== At2g19880 (Nucleotide-diphospho-sugar transferases superfamily protein) in Arabidopsis thaliana ==

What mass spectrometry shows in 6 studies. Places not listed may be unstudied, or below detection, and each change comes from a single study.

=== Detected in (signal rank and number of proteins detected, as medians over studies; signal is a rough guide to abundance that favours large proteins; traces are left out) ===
- embryo: rank 830 of 1900 (1 study)
- root: rank 2400 of 7100 (2 studies, 2100 to 2800)

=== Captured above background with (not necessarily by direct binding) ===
- streptavidin pull-downs from biotin-treated 7-day-old Arabidopsis thaliana seedlings; GBPL3-TurboID-3HA pull-down vs wild-type control pull-down: quantified only in GBPL3 bait (n=2)
- streptavidin pull-downs of biotinylated proteins from 4-day-old Arabidopsis thaliana seedlings; PNET1-TurboID pull-down vs wild type: quantified only in PNET1-TurboID (n=2)

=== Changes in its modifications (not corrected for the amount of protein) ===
- K169 ubiquitination (K-ε-GG) (AT2G19880): 10-day-old Arabidopsis thaliana seedlings; dexamethasone (10 µM, 6 h, VND7 induction) vs mock, in VND7-VP16-GR line: 3.9x higher (n=4)